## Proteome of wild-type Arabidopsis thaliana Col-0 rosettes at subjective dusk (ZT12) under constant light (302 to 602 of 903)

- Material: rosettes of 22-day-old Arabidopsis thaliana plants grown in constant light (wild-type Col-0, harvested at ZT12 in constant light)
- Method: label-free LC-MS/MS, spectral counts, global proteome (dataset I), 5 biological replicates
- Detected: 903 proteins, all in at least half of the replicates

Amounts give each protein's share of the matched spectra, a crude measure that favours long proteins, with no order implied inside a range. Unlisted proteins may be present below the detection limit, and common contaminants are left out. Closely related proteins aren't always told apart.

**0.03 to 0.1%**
gene_name	accession	protein
AAE3	Q9SMT7	Oxalate--CoA ligase
ABCG36	Q9XIE2	ABC transporter G family member 36
ACLA-3	O80526	ATP-citrate synthase alpha chain protein 3
ACLB-1	Q9C522	ATP-citrate synthase beta chain protein 1
ACT2	Q96292	Actin-2
AED3	O04496	Aspartyl protease AED3
ALAAT1	F4I7I0	Alanine aminotransferase 1, mitochondrial
ALATS	P36428	Alanine--tRNA ligase
ALDH2B4	Q9SU63	Aldehyde dehydrogenase family 2 member B4, mitochondrial
AOC2	Q9LS02	Allene oxide cyclase 2, chloroplastic
APA1	O65390	Aspartic proteinase A1
APT1	P31166	Adenine phosphoribosyltransferase 1, chloroplastic
APXT	Q42593	L-ascorbate peroxidase T, chloroplastic
ASN2	Q9LV77	Asparagine synthetase [glutamine-hydrolyzing] 2
At1g01080	AT1G01080	RNA-binding (RRM/RBD/RNP motifs) family protein
At1g04420	AT1G04420	NAD(P)-linked oxidoreductase superfamily protein
At1g07660	P59259	Histone H4
At1g07790	Q9LQQ4	Histone H2B.1
At1g08110	Q8H0V3	Lactoylglutathione lyase
At1g09620	F4I116	Leucine--tRNA ligase, cytoplasmic
At1g09640	O04487	Probable elongation factor 1-gamma 1
AT1G17100.1	AT1G17100.1	SOUL heme-binding family protein
At1g17220	Q9SHI1	Translation initiation factor IF-2, chloroplastic
At1g24360	P33207	3-oxoacyl-[acyl-carrier-protein] reductase, chloroplastic
At1g29660	Q9C7N5	GDSL esterase/lipase At1g29660
At1g29670	Q9C7N4	GDSL esterase/lipase At1g29670
At1g29880	O23627	Glycine--tRNA ligase, mitochondrial 1
At1g33590	AT1G33590	Leucine-rich repeat (LRR) family protein
At1g41830	AT1G41830	SKU5-similar 6
At1g52510	AT1G52510	alpha/beta-Hydrolases superfamily protein
At1g67280	Q8W593	Probable lactoylglutathione lyase, chloroplastic
AT1G74910.1	AT1G74910.1	ADP-glucose pyrophosphorylase family protein
At1g75040	P28493	Pathogenesis-related protein 5
At2g19940	Q93Z70	Probable N-acetyl-gamma-glutamyl-phosphate reductase, chloroplastic
At2g21390	Q9SJT9	Coatomer subunit alpha-2
AT2G23670.1	AT2G23670.1	homolog of Synechocystis YCF37
AT2G27030.3	AT2G27030.3	calmodulin 5
At2g27730	Q9ZUX4	Uncharacterized protein At2g27730, mitochondrial
AT2G30200.1	AT2G30200.1	catalytics
At2g33210	Q8L7B5	Chaperonin CPN60-like 1, mitochondrial
At2g35410	AT2G35410	RNA-binding (RRM/RBD/RNP motifs) family protein
At2g43945	AT2G43945	unknown protein
At2g44920	O22160	Thylakoid lumenal 15 kDa protein 1, chloroplastic
At3g02730	Q9XFH8	Thioredoxin F1, chloroplastic
At3g05900	AT3G05900	neurofilament protein-related
At3g07470	AT3G07470	Protein of unknown function, DUF538
At3g08030	AT3G08030	Protein of unknown function, DUF642
At3g08740	AT3G08740	elongation factor P (EF-P) family protein
At3g15360	Q9SEU6	Thioredoxin M4, chloroplastic
At3g20820	AT3G20820	Leucine-rich repeat (LRR) family protein
AT3G23700.1	AT3G23700.1	Nucleic acid-binding proteins superfamily
AT3G47800.1	AT3G47800.1	Galactose mutarotase-like superfamily protein
At3g54400	AT3G54400	Eukaryotic aspartyl protease family protein
At3g61260	Q9M2D8	Uncharacterized protein At3g61260
AT3G61820.1	AT3G61820.1	Eukaryotic aspartyl protease family protein
At3g62530	AT3G62530	ARM repeat superfamily protein
AT3G63160.1	AT3G63160.1	FUNCTIONS IN: molecular_function unknown
At4g02530	O22773	Thylakoid lumenal 16.5 kDa protein, chloroplastic
At4g24830	Q9SZX3	Argininosuccinate synthase, chloroplastic
At4g34450	Q0WW26	Coatomer subunit gamma
At5g02240	Q94EG6	Uncharacterized protein At5g02240
At5g06290	Q9C5R8	2-Cys peroxiredoxin BAS1-like, chloroplastic
AT5G08050.1	AT5G08050.1	Protein of unknown function (DUF1118)
AT5G11170.1	AT5G11170.1	DEAD/DEAH box RNA helicase family protein
At5g14910	AT5G14910	Heavy metal transport/detoxification superfamily protein
AT5G17170.1	AT5G17170.1	rubredoxin family protein
AT5G17710.2	AT5G17710.2	Co-chaperone GrpE family protein
At5g19140	AT5G19140	Aluminium induced protein with YGL and LRDR motifs
At5g35170	Q8VYL1	Adenylate kinase 5, chloroplastic
At5g52840	Q9FLX7	Probable NADH dehydrogenase [ubiquinone] 1 alpha subcomplex subunit 5, mitochondrial
ATPC	Q96250	ATP synthase subunit gamma, mitochondrial
atpH	P56760	ATP synthase subunit c, chloroplastic
ATX1	Q94BT9	Copper transport protein ATX1
AXS2	Q9SGE0	UDP-D-apiose/UDP-D-xylose synthase 2
BCA4	Q94CE4	Beta carbonic anhydrase 4
BGLU18	Q9SE50	Beta-D-glucopyranosyl abscisate beta-glucosidase
BOU	Q93XM7	Mitochondrial carnitine/acylcarnitine carrier-like protein
BTR1	Q9LZ82	Protein BTR1
CAD4	P48523	Cinnamyl alcohol dehydrogenase 4
CAD9	P42734	Probable cinnamyl alcohol dehydrogenase 9
CAO	O22265	Signal recognition particle 43 kDa protein, chloroplastic
CCH	O82089	Copper transport protein CCH
CCOAOMT1	O49499	Caffeoyl-CoA O-methyltransferase 1
CCT3	Q84WV1	T-complex protein 1 subunit gamma
CCT4	Q9LV21	T-complex protein 1 subunit delta
CCT8	Q94K05	T-complex protein 1 subunit theta
CDSP32	Q9SGS4	Thioredoxin-like protein CDSP32, chloroplastic
CLPC2	Q9SXJ7	Chaperone protein ClpC2, chloroplastic
CLPP4	Q94B60	ATP-dependent Clp protease proteolytic subunit 4, chloroplastic
CLPP5	Q9S834	ATP-dependent Clp protease proteolytic subunit 5, chloroplastic
CLPR3	Q8L770	ATP-dependent Clp protease proteolytic subunit-related protein 3, chloroplastic
CML27	Q9LE22	Probable calcium-binding protein CML27
COR47	P31168	Dehydrin COR47
CORI3	Q9SUR6	Cystine lyase CORI3
CP12-1	O22914	Calvin cycle protein CP12-1, chloroplastic
CP12-2	Q9LZP9	Calvin cycle protein CP12-2, chloroplastic
CP29A	Q43349	29 kDa ribonucleoprotein, chloroplastic
CP31A	Q04836	31 kDa ribonucleoprotein, chloroplastic
CP33	Q39061	RNA-binding protein CP33, chloroplastic
CPN60	P29197	Chaperonin CPN60, mitochondrial
CPX1	Q9LR75	Coproporphyrinogen-III oxidase 1, chloroplastic
CRD1	Q9M591	Magnesium-protoporphyrin IX monomethyl ester [oxidative] cyclase, chloroplastic
CRT2	Q38858	Calreticulin-2
CURT1A	O04616	Protein CURVATURE THYLAKOID 1A, chloroplastic
CYS1	Q945Q1	Cysteine proteinase inhibitor 1
DEGP1	O22609	Protease Do-like 1, chloroplastic
DEGP2	O82261	Protease Do-like 2, chloroplastic
DIM	Q39085	Delta(24)-sterol reductase
DIT2-1	Q9FMF7	Dicarboxylate transporter 2.1, chloroplastic
DTC	Q9C5M0	Mitochondrial dicarboxylate/tricarboxylate transporter DTC
EBP1	Q96327	ERBB-3 BINDING PROTEIN 1
ELF5A-2	Q93VP3	Eukaryotic translation initiation factor 5A-2
EMB3003	Q9C8P0	Dihydrolipoyllysine-residue acetyltransferase component 5 of pyruvate dehydrogenase complex, chloroplastic
ENODL2	Q9T076	Early nodulin-like protein 2
ERD14	P42763	Dehydrin ERD14
FD2	P16972	Ferredoxin-2, chloroplastic
FFC	P37107	Signal recognition particle subunit SRP54, chloroplastic
FIP1	Q9SE96	GEM-like protein 1
FKBP16-3	O22870	Peptidyl-prolyl cis-trans isomerase FKBP16-3, chloroplastic
FKBP16-4	Q9SR70	Peptidyl-prolyl cis-trans isomerase FKBP16-4, chloroplastic
FKBP62	Q38931	Peptidyl-prolyl cis-trans isomerase FKBP62
FLA13	Q9FFH6	Fasciclin-like arabinogalactan protein 13
FLA9	Q9ZWA8	Fasciclin-like arabinogalactan protein 9
FSD1	P21276	Superoxide dismutase [Fe] 1, chloroplastic
FUM2	Q9FI53	Fumarate hydratase 2
GASA1	P46689	Gibberellin-regulated protein 1
GDH1	P25855	Glycine cleavage system H protein 1, mitochondrial
GDPDL3	Q9SZ11	Glycerophosphodiester phosphodiesterase GDPDL3
GER3	P94072	Germin-like protein subfamily 3 member 3
GLB1	Q9ZST4	Nitrogen regulatory protein P-II homolog
GLDP2	O80988	Glycine dehydrogenase (decarboxylating) 2, mitochondrial
GLL23	Q8W4H8	Inactive GDSL esterase/lipase-like protein 23
GLP1	P94040	Germin-like protein subfamily 3 member 1
GRF10	P48347	14-3-3-like protein GF14 epsilon
GRF2	Q01525	14-3-3-like protein GF14 omega
GRF5	P42645	14-3-3-like protein GF14 upsilon
GRF6	P48349	14-3-3-like protein G-BOX factor 14 lambda
GRF9	Q96299	14-3-3-like protein GF14 mu
GRP3	Q9SL15	Glycine-rich protein 3
GRXC2	Q9FNE2	Glutaredoxin-C2
GSA1	P42799	Glutamate-1-semialdehyde 2,1-aminomutase 1, chloroplastic
GSTF10	P42761	Glutathione S-transferase F10
GSTU20	Q8L7C9	Glutathione S-transferase U20
GSTU5	P46421	Glutathione S-transferase U5
GWD1	Q9SAC6	Alpha-glucan water dikinase 1, chloroplastic
HCF244	O65502	Protein HIGH CHLOROPHYLL FLUORESCENCE PHENOTYPE 244, chloroplastic
HEMB1	Q9SFH9	Delta-aminolevulinic acid dehydratase 1, chloroplastic
HEME2	O22886	Uroporphyrinogen decarboxylase 2, chloroplastic
HHL1	Q8LDL0	Protein HHL1, chloroplastic
HSP70-15	F4HQD4	Heat shock 70 kDa protein 15
IAR4	Q8H1Y0	Pyruvate dehydrogenase E1 component subunit alpha-2, mitochondrial
IDH5	Q945K7	Isocitrate dehydrogenase [NAD] catalytic subunit 5, mitochondrial
IIL1	Q94AR8	3-isopropylmalate dehydratase large subunit, chloroplastic
IMDH3	Q9SA14	3-isopropylmalate dehydrogenase 3, chloroplastic
ISPG	F4K0E8	4-hydroxy-3-methylbut-2-en-1-yl diphosphate synthase (ferredoxin), chloroplastic
JAL35	O04309	Jacalin-related lectin 35
KAS1	P52410	3-oxoacyl-[acyl-carrier-protein] synthase I, chloroplastic
KPNB1	Q9FJD4	Importin subunit beta-1
LPD2	F4JLP5	Dihydrolipoyl dehydrogenase 2, chloroplastic
LTA2	Q9SQI8	Dihydrolipoyllysine-residue acetyltransferase component 4 of pyruvate dehydrogenase complex, chloroplastic
LTD	Q8VY88	Protein LHCP TRANSLOCATION DEFECT
LTP1	Q42589	Non-specific lipid-transfer protein 1
LYSA2	Q94A94	Diaminopimelate decarboxylase 2, chloroplastic
MFP1	Q9LW85	MAR-binding filament-like protein 1
MLP423	Q93VR4	MLP-like protein 423
MOD1	Q9SLA8	Enoyl-[acyl-carrier-protein] reductase [NADH], chloroplastic
MORF9	Q9LPZ1	Multiple organellar RNA editing factor 9, chloroplastic
MPPbeta	Q42290	Probable mitochondrial-processing peptidase subunit beta, mitochondrial
MPT3	Q9FMU6	Mitochondrial phosphate carrier protein 3, mitochondrial
MSD1	O81235	Superoxide dismutase [Mn] 1, mitochondrial
MSR4	P54150	Peptide methionine sulfoxide reductase A4, chloroplastic
NAD7	P93306	NADH dehydrogenase [ubiquinone] iron-sulfur protein 2
NADP-ME2	Q9LYG3	NADP-dependent malic enzyme 2
NDPK2	O64903	Nucleoside diphosphate kinase II, chloroplastic
NDPK3	O49203	Nucleoside diphosphate kinase III, chloroplastic/mitochondrial
OEP161	Q9ZV24	Outer envelope pore protein 16-1, chloroplastic
OMT1	Q9FK25	Flavone 3'-O-methyltransferase 1
P23-1	Q8L7U4	Co-chaperone protein p23-1
PAA1	O81146	Proteasome subunit alpha type-6-A
PAB4	O22173	Polyadenylate-binding protein 4
PAE7	Q940J8	Pectin acetylesterase 7
PAF2	O23712	Proteasome subunit alpha type-1-B
PAP12	Q8LAP6	Probable plastid-lipid-associated protein 12, chloroplastic
PAP3	O82291	Probable plastid-lipid-associated protein 3, chloroplastic
PAP4	Q9LU85	Probable plastid-lipid-associated protein 4, chloroplastic
PAP6	Q9LW57	Plastid-lipid-associated protein 6, chloroplastic
PATL2	Q56ZI2	Patellin-2
PBA1	Q8LD27	Proteasome subunit beta type-6
PBF1	P42742	Proteasome subunit beta type-1
PDH-E1 ALPHA	O24457	Pyruvate dehydrogenase E1 component subunit alpha-3, chloroplastic
PDH2	Q38799	Pyruvate dehydrogenase E1 component subunit beta-1, mitochondrial
PDIL1-1	Q9XI01	Protein disulfide isomerase-like 1-1
PED1	Q56WD9	3-ketoacyl-CoA thiolase 2, peroxisomal
PER12	Q96520	Peroxidase 12
PETE	P11490	Plastocyanin minor isoform, chloroplastic
PGI1	Q8H103	Glucose-6-phosphate isomerase 1, chloroplastic
PGM1	O04499	2,3-bisphosphoglycerate-independent phosphoglycerate mutase 1
PGM2	Q9M9K1	Probable 2,3-bisphosphoglycerate-independent phosphoglycerate mutase 2
PGMP	Q9SCY0	Phosphoglucomutase, chloroplastic
PGRL1A	Q8H112	PGR5-like protein 1A, chloroplastic
PHB2	Q9ZNT7	Prohibitin-2, mitochondrial
PHOT1	O48963	Phototropin-1
PHOT2	P93025	Phototropin-2
PIP1-2	Q06611	Aquaporin PIP1-2
PIP2-7	P93004	Aquaporin PIP2-7
PKP1	Q9LIK0	Plastidial pyruvate kinase 1, chloroplastic
PLAT1	O65660	PLAT domain-containing protein 1
PNSB1	Q9S9N6	Photosynthetic NDH subunit of subcomplex B 1, chloroplastic
PNSB2	Q94AQ8	Photosynthetic NDH subunit of subcomplex B 2, chloroplastic
POP2	Q94CE5	Gamma-aminobutyrate transaminase POP2, mitochondrial
PORC	O48741	Protochlorophyllide reductase C, chloroplastic
PPD4	O49292	PsbP domain-containing protein 4, chloroplastic
PPL1	P82538	PsbP-like protein 1, chloroplastic
PPOX1	P55826	Protoporphyrinogen oxidase 1, chloroplastic
PRF1	Q42449	Profilin-1
PRXIIB	Q9XEX2	Peroxiredoxin-2B
PSAG	Q9S7N7	Photosystem I reaction center subunit V, chloroplastic
PSAK	Q9SUI5	Photosystem I reaction center subunit psaK, chloroplastic
PSAN	P49107	Photosystem I reaction center subunit N, chloroplastic
PSAO	Q949Q5	Photosystem I subunit O
PSB27-1	Q9LR64	Photosystem II repair protein PSB27-H1, chloroplastic
psbE	P56779	Cytochrome b559 subunit alpha
PSBT	Q39195	Photosystem II 5 kDa protein, chloroplastic
RAF1.1	Q9LKR8	Rubisco accumulation factor 1.1, chloroplastic
RANBP1A	Q9LMK7	Ran-binding protein 1 homolog a
REC1	F4HS99	Protein REDUCED CHLOROPLAST COVERAGE 1
REC2	F4JKH6	Protein REDUCED CHLOROPLAST COVERAGE 2
RGP2	Q9LFW1	UDP-arabinopyranose mutase 2
RPL10	Q9FY50	Large ribosomal subunit protein uL10c
RPL10A	Q93VT9	Large ribosomal subunit protein uL16z
RPL10AB	P59230	Large ribosomal subunit protein uL1y
RPL11	Q9MAP3	Large ribosomal subunit protein uL11c
RPL13AA	Q9SFU1	Large ribosomal subunit protein uL13z
rpl14	P56792	Large ribosomal subunit protein uL14c
RPL15	P25873	Large ribosomal subunit protein uL15c
RPL15A	O23515	Large ribosomal subunit protein eL15z
RPL17A	Q93VI3	Large ribosomal subunit protein uL22z
RPL18	Q9SX68	Large ribosomal subunit protein uL18c
RPL18B	P42791	Large ribosomal subunit protein eL18y
rpl2-A	P56791	Large ribosomal subunit protein uL2cz/uL2cy
RPL21	P51412	Large ribosomal subunit protein bL21c
RPL21A	Q43291	Large ribosomal subunit protein eL21z/eL21y
RPL22B	Q9M9W1	Large ribosomal subunit protein eL22z
RPL24	P92959	Large ribosomal subunit protein uL24c
RPL26A	P51414	Large ribosomal subunit protein uL24z
RPL27	Q9FLN4	Large ribosomal subunit protein bL27c
RPL28A	O82204	Large ribosomal subunit protein eL28z
RPL30C	Q9LSA3	Large ribosomal subunit protein eL30x
RPL31	Q9FWS4	Large ribosomal subunit protein bL31c
RPL4	O50061	Large ribosomal subunit protein uL4c
RPL4D	P49691	Large ribosomal subunit protein uL4y
RPL6C	Q9C9C5	Large ribosomal subunit protein eL6x
RPP2A	P51407	Large ribosomal subunit protein P2z
rps11	P56802	Small ribosomal subunit protein uS11c
RPS12A	Q9S9P1	Small ribosomal subunit protein eS12z
RPS13A	P59223	Small ribosomal subunit protein uS15z
RPS14B	Q9CAX6	Small ribosomal subunit protein uS11y
RPS15A	Q08112	Small ribosomal subunit protein uS19u
RPS15AA	P42798	Small ribosomal subunit protein uS8z/uS8w
RPS16A	Q9SK22	Small ribosomal subunit protein uS9z
RPS16C	Q42340	Small ribosomal subunit protein uS9x
RPS17A	P49205	Small ribosomal subunit protein eS17z
rps2	P56797	Small ribosomal subunit protein uS2c
RPS20A	P49200	Small ribosomal subunit protein uS10z/uS10x
RPS23A	Q9SF35	Small ribosomal subunit protein uS12z
RPS27A	O64650	Small ribosomal subunit protein eS27z
RPS27AA	P59271	Ubiquitin-ribosomal protein eS31z fusion protein
RPS3AA	Q9CAV0	Small ribosomal subunit protein eS1z
RPS3B	Q9M339	Small ribosomal subunit protein uS3y
rps4	P56799	Small ribosomal subunit protein uS4c
RPS4A	Q93VH9	Small ribosomal subunit protein eS4z
RPS9	Q9XJ27	Small ribosomal subunit protein uS9c
SAHH2	Q9LK36	Adenosylhomocysteinase 2
SBP2	Q93WN0	Selenium-binding protein 2
SBT1.8	Q9ZUF6	Subtilisin-like protease SBT1.8
SCPL8	Q8RUW5	Serine carboxypeptidase-like 8
SDH	Q9FJ95	Sorbitol dehydrogenase
SFGH	Q8LAS8	S-formylglutathione hydrolase
SOQ1	Q8VZ10	Protein SUPPRESSOR OF QUENCHING 1, chloroplastic
SSU1	Q9ZW85	3-isopropylmalate dehydratase small subunit 1
STR9	O48529	Rhodanese-like domain-containing protein 9, chloroplastic
SYT1	Q9SKR2	Synaptotagmin-1
THFS	Q9SPK5	Formate--tetrahydrofolate ligase
TIP1-2	Q41963	Aquaporin TIP1-2
TL17	P81760	Thylakoid lumenal 17.4 kDa protein, chloroplastic
TOC159	O81283	Translocase of chloroplast 159, chloroplastic
TPP2	F4JVN6	Tripeptidyl-peptidase 2
TRXM2	Q9SEU8	Thioredoxin M2, chloroplastic
TS1	Q9S7B5	Threonine synthase 1, chloroplastic
TSN1	Q8VZG7	Ribonuclease TUDOR 1
TUBB8	P29516	Tubulin beta-8 chain
TUBB9	P29517	Tubulin beta-9 chain
UGD2	Q9LIA8	UDP-glucose 6-dehydrogenase 2
VDAC1	Q9SRH5	Mitochondrial outer membrane protein porin 1
VDAC2	Q9FJX3	Mitochondrial outer membrane protein porin 2
VDAC3	Q9SMX3	Mitochondrial outer membrane protein porin 3
VHA-D	Q9XGM1	V-type proton ATPase subunit D
VHA-H	Q9LX65	V-type proton ATPase subunit H
VTE3	Q9LY74	2-methyl-6-phytyl-1,4-hydroquinone methyltransferase, chloroplastic
XTH4	Q39099	Xyloglucan endotransglucosylase/hydrolase protein 4
YCF54	Q9LVM3	Protein YCF54, chloroplastic